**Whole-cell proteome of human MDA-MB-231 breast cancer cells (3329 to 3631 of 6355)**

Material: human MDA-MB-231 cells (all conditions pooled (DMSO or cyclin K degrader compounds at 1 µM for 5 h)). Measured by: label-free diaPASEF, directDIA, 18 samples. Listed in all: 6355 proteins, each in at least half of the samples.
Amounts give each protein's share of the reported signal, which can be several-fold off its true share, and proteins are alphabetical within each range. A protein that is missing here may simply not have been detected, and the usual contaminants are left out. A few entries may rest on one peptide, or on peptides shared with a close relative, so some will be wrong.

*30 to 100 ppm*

| gene | protein name |
| --- | --- |
| ACAD8 | Isobutyryl-CoA dehydrogenase, mitochondrial |
| ACAD9 | Complex I assembly factor ACAD9, mitochondrial |
| ACOT13 | Acyl-coenzyme A thioesterase 13 |
| ACSF2 | Medium-chain acyl-CoA ligase ACSF2, mitochondrial |
| ADGRF5 | Adhesion G protein-coupled receptor F5 |
| ADIRF | Adipogenesis regulatory factor |
| AGL | Glycogen debranching enzyme |
| AGR2 | Anterior gradient protein 2 homolog |
| AK4 | Adenylate kinase 4, mitochondrial |
| AKAP11 | A-kinase anchor protein 11 |
| ALKBH5 | RNA demethylase ALKBH5 |
| ANO10 | Anoctamin-10 |
| ANTXR2 | Anthrax toxin receptor 2 |
| AP1G2 | AP-1 complex subunit gamma-like 2 |
| AP1S2 | AP-1 complex subunit sigma-2 |
| APIP | Methylthioribulose-1-phosphate dehydratase |
| APLP2 | Amyloid beta precursor like protein 2 |
| ARHGEF10 | Rho guanine nucleotide exchange factor 10 |
| ARIH1 | E3 ubiquitin-protein ligase ARIH1 |
| ARIH2 | E3 ubiquitin-protein ligase ARIH2 |
| ARMC1 | Armadillo repeat-containing protein 1 |
| ARMCX3 | Armadillo repeat-containing X-linked protein 3 |
| ARPIN | Arpin |
| ASAP1 | Arf-GAP with SH3 domain, ANK repeat and PH domain-containing protein 1 |
| ASL | Argininosuccinate lyase |
| ATG7 | Ubiquitin-like modifier-activating enzyme ATG7 |
| ATP6V1D | V-type proton ATPase subunit D |
| ATXN7L3B | Ataxin-7-like protein 3B |
| AURKA | Aurora kinase A |
| BICD1 | Protein bicaudal D homolog 1 |
| BIN3 | Bridging integrator 3 |
| BLOC1S2 | Biogenesis of lysosome-related organelles complex 1 subunit 2 |
| BMS1 | Ribosome biogenesis protein BMS1 homolog |
| BPNT2 | Golgi-resident adenosine 3',5'-bisphosphate 3'-phosphatase |
| C5orf22 | UPF0489 protein C5orf22 |
| CAMSAP1 | Calmodulin-regulated spectrin-associated protein 1 |
| CASP6 | Caspase-6 |
| CCDC43 | Coiled-coil domain-containing protein 43 |
| CCDC9 | Coiled-coil domain-containing protein 9 |
| CCNT1 | Cyclin-T1 |
| CCZ1B | Vacuolar fusion protein CCZ1 homolog B |
| CDC16 | Cell division cycle protein 16 homolog |
| CDC34 | Ubiquitin-conjugating enzyme E2 R1 |
| CDK5RAP3 | CDK5 regulatory subunit-associated protein 3 |
| CENPB | Major centromere autoantigen B |
| CHD2 | Chromodomain-helicase-DNA-binding protein 2 |
| CHMP2B | Charged multivesicular body protein 2b |
| CHMP4A | Charged multivesicular body protein 4a |
| CLN6 | Ceroid-lipofuscinosis neuronal protein 6 |
| CMSS1 | Protein CMSS1 |
| CMTR1 | Cap-specific mRNA (nucleoside-2'-O-)-methyltransferase 1 |
| COG2 | Conserved oligomeric Golgi complex subunit 2 |
| COG4 | Conserved oligomeric Golgi complex subunit 4 |
| COMMD4 | COMM domain-containing protein 4 |
| COX5A | Cytochrome c oxidase subunit 5A, mitochondrial |
| CRBN | Protein cereblon |
| CRYZ | Quinone oxidoreductase |
| CTDSPL2 | CTD small phosphatase-like protein 2 |
| CWC27 | Spliceosome-associated protein CWC27 homolog |
| DAPK3 | Death-associated protein kinase 3 |
| DBR1 | Lariat debranching enzyme |
| DCAF1 | DDB1- and CUL4-associated factor 1 |
| DCBLD2 | Discoidin, CUB and LCCL domain-containing protein 2 |
| DCP1A | mRNA-decapping enzyme 1A |
| DDX19A | ATP-dependent RNA helicase DDX19A |
| DDX24 | ATP-dependent RNA helicase DDX24 |
| DDX60 | Probable ATP-dependent RNA helicase DDX60 |
| DLGAP4 | Disks large-associated protein 4 |
| DSG2 | Desmoglein-2 |
| EDC3 | Enhancer of mRNA-decapping protein 3 |
| EEF1A2 | Elongation factor 1-alpha 2 |
| EEFSEC | Selenocysteine-specific elongation factor |
| EFL1 | Elongation factor-like GTPase 1 |
| EHMT2 | Histone-lysine N-methyltransferase EHMT2 |
| EIPR1 | EARP and GARP complex-interacting protein 1 |
| ELP5 | Elongator complex protein 5 |
| EMC3 | ER membrane protein complex subunit 3 |
| EMC8 | ER membrane protein complex subunit 8 |
| EPN2 | Epsin-2 |
| FEZ2 | Fasciculation and elongation protein zeta-2 |
| FHOD1 | FH1/FH2 domain-containing protein 1 |
| FOXP4 | Forkhead box protein P4 |
| FUCA1 | Tissue alpha-L-fucosidase |
| GAPDHS | Glyceraldehyde-3-phosphate dehydrogenase, testis-specific |
| GCDH | Glutaryl-CoA dehydrogenase, mitochondrial |
| GINS4 | DNA replication complex GINS protein SLD5 |
| GIT1 | ARF GTPase-activating protein GIT1 |
| GLG1 | Golgi apparatus protein 1 |
| GMDS | GDP-mannose 4,6 dehydratase |
| GMNN | Geminin |
| GNPAT | Dihydroxyacetone phosphate acyltransferase |
| GOLGB1 | Golgin subfamily B member 1 |
| GPD1L | Glycerol-3-phosphate dehydrogenase 1-like protein |
| GPX8 | Probable glutathione peroxidase 8 |
| GRB10 | Growth factor receptor-bound protein 10 |
| GRIPAP1 | GRIP1-associated protein 1 |
| GTF2H3 | General transcription factor IIH subunit 3 |
| HAGH | Hydroxyacylglutathione hydrolase, mitochondrial |
| HAUS2 | HAUS augmin-like complex subunit 2 |
| HAUS3 | HAUS augmin-like complex subunit 3 |
| HEATR3 | HEAT repeat-containing protein 3 |
| HIBCH | 3-hydroxyisobutyryl-CoA hydrolase, mitochondrial |
| HIP1R | Huntingtin-interacting protein 1-related protein |
| INPP5F | Phosphatidylinositide phosphatase SAC2 |
| IQGAP2 | Ras GTPase-activating-like protein IQGAP2 |
| IRF3 | Interferon regulatory factor 3 |
| ISCU | Iron-sulfur cluster assembly enzyme ISCU |
| ISOC2 | Isochorismatase domain-containing protein 2 |
| ITGA1 | Integrin alpha-1 |
| IVD | Isovaleryl-CoA dehydrogenase, mitochondrial |
| JMJD6 | Bifunctional arginine demethylase and lysyl-hydroxylase JMJD6 |
| KYNU | Kynureninase |
| LAMTOR5 | Ragulator complex protein LAMTOR5 |
| LEMD2 | LEM domain-containing protein 2 |
| LMCD1 | LIM and cysteine-rich domains protein 1 |
| LSG1 | Large subunit GTPase 1 homolog |
| LYPLAL1 | Lysophospholipase-like protein 1 |
| MAP2K4 | Dual specificity mitogen-activated protein kinase kinase 4 |
| MAP3K2 | Mitogen-activated protein kinase kinase kinase 2 |
| MAP3K20 | Mitogen-activated protein kinase kinase kinase 20 |
| MARK2 | Serine/threonine-protein kinase MARK2 |
| MDN1 | Midasin |
| MED14 | Mediator of RNA polymerase II transcription subunit 14 |
| MED16 | Mediator of RNA polymerase II transcription subunit 16 |
| MEN1 | Menin |
| METTL2B | tRNA N(3)-cytidine methyltransferase METTL2B |
| MFN2 | Mitofusin-2 |
| MGAT2 | Alpha-1,6-mannosyl-glycoprotein 2-beta-N-acetylglucosaminyltransferase |
| MIS12 | Protein MIS12 homolog |
| MLST8 | Target of rapamycin complex subunit LST8 |
| MMGT1 | ER membrane protein complex subunit 5 |
| MOGS | Mannosyl-oligosaccharide glucosidase |
| MORF4L2 | Mortality factor 4-like protein 2 |
| MPST | 3-mercaptopyruvate sulfurtransferase |
| MRPL17 | Large ribosomal subunit protein bL17m |
| MRPL37 | Large ribosomal subunit protein mL37 |
| MRPL57 | Large ribosomal subunit protein mL63 |
| MRPS28 | Small ribosomal subunit protein bS1m |
| MRPS9 | Small ribosomal subunit protein uS9m |
| MRRF | Ribosome-recycling factor, mitochondrial |
| MSRB2 | Methionine-R-sulfoxide reductase B2, mitochondrial |
| MSTO1 | Protein misato homolog 1 |
| MT-CO3 | Cytochrome c oxidase subunit 3 |
| MTMR1 | Phosphatidylinositol-3-phosphate phosphatase MTMR1 |
| MVK | Mevalonate kinase |
| MYCBP | c-Myc-binding protein |
| NAA35 | N-alpha-acetyltransferase 35, NatC auxiliary subunit |
| NACC1 | Nucleus accumbens-associated protein 1 |
| NCAPG2 | Condensin-2 complex subunit G2 |
| NCBP3 | Nuclear cap-binding protein subunit 3 |
| NCLN | BOS complex subunit NCLN |
| NCOR1 | Nuclear receptor corepressor 1 |
| NDUFA7 | NADH dehydrogenase [ubiquinone] 1 alpha subcomplex subunit 7 |
| NDUFA9 | NADH dehydrogenase [ubiquinone] 1 alpha subcomplex subunit 9, mitochondrial |
| NDUFB5 | NADH dehydrogenase [ubiquinone] 1 beta subcomplex subunit 5, mitochondrial |
| NDUFB9 | NADH dehydrogenase [ubiquinone] 1 beta subcomplex subunit 9 |
| NDUFS4 | NADH dehydrogenase [ubiquinone] iron-sulfur protein 4, mitochondrial |
| NDUFS7 | NADH dehydrogenase [ubiquinone] iron-sulfur protein 7, mitochondrial |
| NEDD4L | E3 ubiquitin-protein ligase NEDD4-like |
| NFIA | Nuclear factor 1 A-type |
| NIT1 | Deaminated glutathione amidase |
| NLRP2 | NACHT, LRR and PYD domains-containing protein 2 |
| NOL9 | Polynucleotide 5'-hydroxyl-kinase NOL9 |
| NOMO1 | BOS complex subunit NOMO1 |
| NOTCH2 | Neurogenic locus notch homolog protein 2 |
| NTPCR | Cancer-related nucleoside-triphosphatase |
| NUP42 | Nucleoporin NUP42 |
| ORC4 | Origin recognition complex subunit 4 |
| OSBPL8 | Oxysterol-binding protein-related protein 8 |
| OSBPL9 | Oxysterol-binding protein-related protein 9 |
| OTULIN | Ubiquitin thioesterase otulin |
| P4HA2 | Prolyl 4-hydroxylase subunit alpha-2 |
| PAAF1 | Proteasomal ATPase-associated factor 1 |
| PACSIN3 | Protein kinase C and casein kinase substrate in neurons protein 3 |
| PANK4 | 4'-phosphopantetheine phosphatase |
| PARG | Poly(ADP-ribose) glycohydrolase |
| PAXIP1 | PAX-interacting protein 1 |
| PCID2 | PCI domain-containing protein 2 |
| PCIF1 | mRNA (2'-O-methyladenosine-N(6)-)-methyltransferase |
| PDHX | Pyruvate dehydrogenase protein X component, mitochondrial |
| PDP1 | [Pyruvate dehydrogenase [acetyl-transferring]]-phosphatase 1, mitochondrial |
| PDS5B | Sister chromatid cohesion protein PDS5 homolog B |
| PDXP | Chronophin |
| PEX5 | Peroxisomal targeting signal 1 receptor |
| PHC2 | Polyhomeotic-like protein 2 |
| PHF3 | PHD finger protein 3 |
| PIGT | GPI-anchor transamidase component PIGT |
| PIK3R4 | Phosphoinositide 3-kinase regulatory subunit 4 |
| PIP4K2C | Phosphatidylinositol 5-phosphate 4-kinase type-2 gamma |
| PLAU | Urokinase-type plasminogen activator |
| PLEK2 | Pleckstrin-2 |
| PMPCB | Mitochondrial-processing peptidase subunit beta |
| POLR1E | DNA-directed RNA polymerase I subunit RPA49 |
| POLR1F | DNA-directed RNA polymerase I subunit RPA43 |
| POLR2G | DNA-directed RNA polymerase II subunit RPB7 |
| PPFIA1 | Liprin-alpha-1 |
| PPIC | Peptidyl-prolyl cis-trans isomerase C |
| PPP3CB | Serine/threonine-protein phosphatase 2B catalytic subunit beta isoform |
| PPP4R1 | Serine/threonine-protein phosphatase 4 regulatory subunit 1 |
| PRC1 | Protein regulator of cytokinesis 1 |
| PRIM2 | DNA primase large subunit |
| PRMT3 | Protein arginine N-methyltransferase 3 |
| PSME4 | Proteasome activator complex subunit 4 |
| PSMG3 | Proteasome assembly chaperone 3 |
| PTGES2 | Prostaglandin E synthase 2 |
| PTK7 | Inactive tyrosine-protein kinase 7 |
| PYCARD | Apoptosis-associated speck-like protein containing a CARD |
| RAB17 | Ras-related protein Rab-17 |
| RAB24 | Ras-related protein Rab-24 |
| RAB4A | Ras-related protein Rab-4A |
| RABEPK | Rab9 effector protein with kelch motifs |
| RAP2A | Ras-related protein Rap-2a |
| RBM27 | RNA-binding protein 27 |
| RFT1 | Man(5)GlcNAc(2)-PP-dolichol translocation protein RFT1 |
| RINT1 | RAD50-interacting protein 1 |
| RNASEH2C | Ribonuclease H2 subunit C |
| RNF14 | E3 ubiquitin-protein ligase RNF14 |
| RNGTT | mRNA-capping enzyme |
| RPF2 | Ribosome production factor 2 homolog |
| RRAS2 | Ras-related protein R-Ras2 |
| RRP8 | Ribosomal RNA-processing protein 8 |
| SBNO1 | Protein strawberry notch homolog 1 |
| SCAF11 | Protein SCAF11 |
| SCO1 | Protein SCO1 homolog, mitochondrial |
| SEC11A | Signal peptidase complex catalytic subunit SEC11A |
| SELENOF | Selenoprotein F |
| SHCBP1 | SHC SH2 domain-binding protein 1 |
| SHTN1 | Shootin-1 |
| SIAE | Sialate O-acetylesterase |
| SLC37A2 | Glucose-6-phosphate exchanger SLC37A2 |
| SLC4A1AP | Kanadaptin |
| SMARCD2 | SWI/SNF-related matrix-associated actin-dependent regulator of chromatin subfamily D member 2 |
| SMC5 | Structural maintenance of chromosomes protein 5 |
| SMYD2 | N-lysine methyltransferase SMYD2 |
| SMYD5 | Protein-lysine N-trimethyltransferase SMYD5 |
| SNRNP27 | U4/U6.U5 small nuclear ribonucleoprotein 27 kDa protein |
| SNTB2 | Beta-2-syntrophin |
| SNX9 | Sorting nexin-9 |
| SORBS2 | Sorbin and SH3 domain-containing protein 2 |
| SPC24 | Kinetochore protein Spc24 |
| SRSF4 | Serine/arginine-rich splicing factor 4 |
| SSR2 | Translocon-associated protein subunit beta |
| STAT6 | Signal transducer and activator of transcription 6 |
| STX4 | Syntaxin-4 |
| STXBP1 | Syntaxin-binding protein 1 |
| SYNM | Synemin |
| SYNRG | Synergin gamma |
| TACO1 | Translational activator of cytochrome c oxidase 1 |
| TAMM41 | Phosphatidate cytidylyltransferase, mitochondrial |
| TARBP2 | RISC-loading complex subunit TARBP2 |
| TBC1D10B | TBC1 domain family member 10B |
| TBC1D4 | TBC1 domain family member 4 |
| TBRG4 | FAST kinase domain-containing protein 4 |
| THNSL1 | Threonine synthase-like 1 |
| TIMELESS | Protein timeless homolog |
| TIMM8B | Mitochondrial import inner membrane translocase subunit Tim8 B |
| TIMP1 | Metalloproteinase inhibitor 1 |
| TMBIM1 | Protein lifeguard 3 |
| TMED8 | Protein TMED8 |
| TMEM205 | Transmembrane protein 205 |
| TMEM230 | Transmembrane protein 230 |
| TMEM30A | Cell cycle control protein 50A |
| TMEM41B | Transmembrane protein 41B |
| TOMM5 | Mitochondrial import receptor subunit TOM5 homolog |
| TOR1A | Torsin-1A |
| TOR1AIP2 | Torsin-1A-interacting protein 2 |
| TOX4 | TOX high mobility group box family member 4 |
| TP53RK | EKC/KEOPS complex subunit TP53RK |
| TPBG | Trophoblast glycoprotein |
| TRADD | Tumor necrosis factor receptor type 1-associated DEATH domain protein |
| TRMT5 | tRNA (guanine(37)-N(1))-methyltransferase |
| TSC2 | Tuberin |
| TSEN34 | tRNA-splicing endonuclease subunit Sen34 |
| TSFM | Elongation factor Ts, mitochondrial |
| TTC9C | Tetratricopeptide repeat protein 9C |
| TXLNG | Gamma-taxilin |
| TXNL4A | Thioredoxin-like protein 4A |
| UBE2G2 | Ubiquitin-conjugating enzyme E2 G2 |
| UBE2Q1 | Ubiquitin-conjugating enzyme E2 Q1 |
| UBE4B | Ubiquitin conjugation factor E4 B |
| UBXN4 | UBX domain-containing protein 4 |
| USP11 | Ubiquitin carboxyl-terminal hydrolase 11 |
| USP13 | Ubiquitin carboxyl-terminal hydrolase 13 |
| UXT | Protein UXT |
| VCPIP1 | Deubiquitinating protein VCPIP1 |
| VKORC1L1 | Vitamin K epoxide reductase complex subunit 1-like protein 1 |
| VPS33B | Vacuolar protein sorting-associated protein 33B |
| VPS37A | Vacuolar protein sorting-associated protein 37A |
| VPS52 | Vacuolar protein sorting-associated protein 52 homolog |
| WAPL | Wings apart-like protein homolog |
| WASH3P/WASH2P | Putative WAS protein family homolog 3 |
| WASHC3 | WASH complex subunit 3 |
| WDR45B | WD repeat domain phosphoinositide-interacting protein 3 |
| WDR62 | WD repeat-containing protein 62 |
| WIZ | Protein Wiz |
| XPA | DNA repair protein complementing XP-A cells |
| XRCC1 | DNA repair protein XRCC1 |
| YIPF4 | Protein YIPF4 |
| ZC3H4 | Zinc finger CCCH domain-containing protein 4 |
| ZFPL1 | Zinc finger protein-like 1 |
| ZFYVE16 | Zinc finger FYVE domain-containing protein 16 |
| ZNF598 | E3 ubiquitin-protein ligase ZNF598 |
| ZNHIT6 | Box C/D snoRNA protein 1 |